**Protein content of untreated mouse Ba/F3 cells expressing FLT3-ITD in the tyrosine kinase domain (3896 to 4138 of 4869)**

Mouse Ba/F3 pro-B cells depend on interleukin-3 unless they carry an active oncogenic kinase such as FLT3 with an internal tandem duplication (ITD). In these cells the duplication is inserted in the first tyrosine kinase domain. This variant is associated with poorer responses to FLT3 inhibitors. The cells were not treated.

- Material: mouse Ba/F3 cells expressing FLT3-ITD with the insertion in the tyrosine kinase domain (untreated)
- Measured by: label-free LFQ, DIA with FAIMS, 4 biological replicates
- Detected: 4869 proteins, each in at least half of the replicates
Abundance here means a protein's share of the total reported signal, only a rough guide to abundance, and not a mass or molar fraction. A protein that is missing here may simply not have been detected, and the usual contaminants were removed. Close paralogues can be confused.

- Tsr2 | 12 ppm
- Gtf3c3 | 12 ppm
- Nfatc2ip | 12 ppm
- Ergic3 | 12 ppm
- Chkb | 12 ppm
- Exoc6 | 12 ppm
- Ccdc9 | 12 ppm
- Tacc1 | 12 ppm
- Ckap2 | 12 ppm
- Ints8 | 12 ppm
- Timm23 | 12 ppm
- Mrpl54 | 12 ppm
- Gripap1 | 12 ppm
- Atad5 | 12 ppm
- Tsc22d2 | 12 ppm
- Sh3kbp1 | 12 ppm
- Tprg1l | 12 ppm
- Arhgap9 | 12 ppm
- Pikfyve | 12 ppm
- Il16 | 12 ppm
- Ngly1 | 12 ppm
- Selenoh | 12 ppm
- Mvd | 12 ppm
- Tusc3 | 12 ppm
- Zmiz1 | 12 ppm
- Pts | 12 ppm
- Rbbp9 | 12 ppm
- Mars2 | 12 ppm
- Ciao2a | 12 ppm
- Ndufv2 | 12 ppm
- Ireb2 | 12 ppm
- Dennd10 | 12 ppm
- Scaper | 12 ppm
- Knop1 | 12 ppm
- Irf2 | 12 ppm
- Mcrip1 | 12 ppm
- Rad51 | 12 ppm
- Gpsm1 | 12 ppm
- Mrps18b | 12 ppm
- Rcc1l | 12 ppm
- Nudt4 | 12 ppm
- Traf3ip3 | 12 ppm
- Nsl1 | 12 ppm
- Phka2 | 12 ppm
- Zfp512b | 12 ppm
- Commd7 | 12 ppm
- Sapcd2 | 12 ppm
- Mrpl4 | 12 ppm
- Paip1 | 12 ppm
- Srcap | 12 ppm
- Rbm12b2/Rbm12b1 | 12 ppm
- Map3k4 | 12 ppm
- Jmjd1c | 12 ppm
- Surf2 | 12 ppm
- Ep400 | 11 ppm
- Ddb2 | 11 ppm
- Emd | 11 ppm
- Bcl7c | 11 ppm
- Sike1 | 11 ppm
- Hsdl2 | 11 ppm
- Crat | 11 ppm
- Tnrc6b | 11 ppm
- Lztfl1 | 11 ppm
- Rmdn3 | 11 ppm
- Hdac10 | 11 ppm
- Ncbp3 | 11 ppm
- Snx17 | 11 ppm
- Xxylt1 | 11 ppm
- Abcc4 | 11 ppm
- Rufy1 | 11 ppm
- Flad1 | 11 ppm
- Opa3 | 11 ppm
- Supt7l | 11 ppm
- Znf592 | 11 ppm
- Suv39h1 | 11 ppm
- Lpin2 | 11 ppm
- Aplf | 11 ppm
- Sil1 | 11 ppm
- Kiaa2013 | 11 ppm
- Trappc6b | 11 ppm
- Slc35a4 | 11 ppm
- Kif13b | 11 ppm
- Tcf20 | 11 ppm
- Cab39l | 11 ppm
- Bud13 | 11 ppm
- Polrmt | 11 ppm
- Nars2 | 11 ppm
- Cnot6l | 11 ppm
- Dhrs11 | 11 ppm
- Ddx11 | 11 ppm
- Ensa | 11 ppm
- Angpt1 | 11 ppm
- Ecsit | 11 ppm
- Slc30a1 | 11 ppm
- Pon2 | 11 ppm
- Ell | 11 ppm
- Slc20a2 | 11 ppm
- Wwox | 11 ppm
- Gins4 | 11 ppm
- Rc3h1 | 11 ppm
- Acot13 | 11 ppm
- Myb | 11 ppm
- Znf143 | 11 ppm
- Thap11 | 11 ppm
- Rmdn1 | 11 ppm
- Arhgap10 | 11 ppm
- Haus7 | 11 ppm
- Riok1 | 11 ppm
- Kdm8 | 11 ppm
- Tor1a | 11 ppm
- Cactin | 11 ppm
- Ccdc137 | 11 ppm
- Kcmf1 | 11 ppm
- Taf7 | 11 ppm
- Ube2q1 | 11 ppm
- Cebpe | 11 ppm
- Abcd1 | 11 ppm
- Agap3 | 11 ppm
- Ndufb11 | 11 ppm
- Trappc1 | 11 ppm
- Cdkal1 | 11 ppm
- Eif4a2 | 11 ppm
- Nedd1 | 11 ppm
- Smarca2 | 11 ppm
- Zfp384 | 11 ppm
- Dctn4 | 11 ppm
- Atxn3 | 11 ppm
- Ptcd2 | 11 ppm
- Wrn | 11 ppm
- Lpin1 | 11 ppm
- Bloc1s4 | 10 ppm
- Ap1s3 | 10 ppm
- Setx | 10 ppm
- Ttc7a | 10 ppm
- Rabep1 | 10 ppm
- Pcbd2 | 10 ppm
- Pecr | 10 ppm
- Ercc1 | 10 ppm
- Cdc37l1 | 10 ppm
- Gfm2 | 10 ppm
- Bst2 | 10 ppm
- Wdr91 | 10 ppm
- Ube2b | 10 ppm
- Cdk8 | 10 ppm
- Apobec3 | 10 ppm
- Heatr5a | 10 ppm
- Gins1 | 10 ppm
- Arih2 | 10 ppm
- Ass1 | 10 ppm
- Rexo2 | 10 ppm
- Dnajc17 | 10 ppm
- Rb1 | 10 ppm
- Med16 | 10 ppm
- Limk2 | 10 ppm
- Pop4 | 10 ppm
- Galt | 10 ppm
- B3galt6 | 10 ppm
- Crk | 10 ppm
- Ccdc88a | 10 ppm
- Ralgapa2 | 10 ppm
- Stk11 | 10 ppm
- Mrpl28 | 10 ppm
- Actr5 | 10 ppm
- Ripor2 | 10 ppm
- Itfg2 | 10 ppm
- Ssh2 | 10 ppm
- Coq8b | 10 ppm
- Ubac1 | 10 ppm
- Taf1 | 10 ppm
- Bnip2 | 10 ppm
- Alg5 | 10 ppm
- Eeig2 | 10 ppm
- Med30 | 10 ppm
- Mvk | 10 ppm
- Dtnbp1 | 9.9 ppm
- Edem3 | 9.9 ppm
- Rab32 | 9.9 ppm
- Ncf4 | 9.9 ppm
- Lemd2 | 9.9 ppm
- Arap1 | 9.9 ppm
- Cstf2t | 9.9 ppm
- Rasa2 | 9.9 ppm
- Ten1 | 9.9 ppm
- Slc30a9 | 9.9 ppm
- Baz2b | 9.9 ppm
- Wrnip1 | 9.9 ppm
- Q6PIU9 (Uncharacterized protein FLJ45252 homolog) | 9.9 ppm
- Fcho2 | 9.8 ppm
- Fbxo30 | 9.8 ppm
- Atf7ip | 9.8 ppm
- Golph3l | 9.8 ppm
- Ino80c | 9.8 ppm
- Rigi | 9.8 ppm
- Rad54l | 9.8 ppm
- Eny2 | 9.7 ppm
- Cyld | 9.7 ppm
- Tbl1xr1 | 9.7 ppm
- Narf | 9.7 ppm
- Glrx | 9.7 ppm
- Ptar1 | 9.7 ppm
- Rsrc1 | 9.7 ppm
- Zfp292 | 9.6 ppm
- Tada1 | 9.6 ppm
- Wdfy1 | 9.6 ppm
- Naip2 | 9.6 ppm
- Dhx35 | 9.6 ppm
- Arid3a | 9.6 ppm
- Ddrgk1 | 9.6 ppm
- Taf12 | 9.6 ppm
- Foxk2 | 9.6 ppm
- Mga | 9.5 ppm
- Wbp2 | 9.5 ppm
- Tpk1 | 9.5 ppm
- Me1 | 9.5 ppm
- Ptpn18 | 9.5 ppm
- Mrpl18 | 9.4 ppm
- Dnmt3b | 9.4 ppm
- Nfxl1 | 9.4 ppm
- Pyroxd2 | 9.4 ppm
- Akap8l | 9.4 ppm
- Kif14 | 9.4 ppm
- Fahd2a | 9.4 ppm
- Spryd4 | 9.4 ppm
- Wdr4 | 9.4 ppm
- Clptm1l | 9.4 ppm
- Eurl | 9.4 ppm
- Milr1 | 9.3 ppm
- Slc19a1 | 9.3 ppm
- Mthfsd | 9.3 ppm
- Tbc1d4 | 9.3 ppm
- Guf1 | 9.3 ppm
- Rb1cc1 | 9.3 ppm
- Brox | 9.3 ppm
- Casp1 | 9.3 ppm
- Ndufaf1 | 9.3 ppm
- Nuf2 | 9.3 ppm
- Gltp | 9.3 ppm
- Slc39a4 | 9.3 ppm
- Pan2 | 9.2 ppm
- Tigar | 9.2 ppm
- Znrd2 | 9.2 ppm
- Polr3c | 9.2 ppm
- Rp2 | 9.2 ppm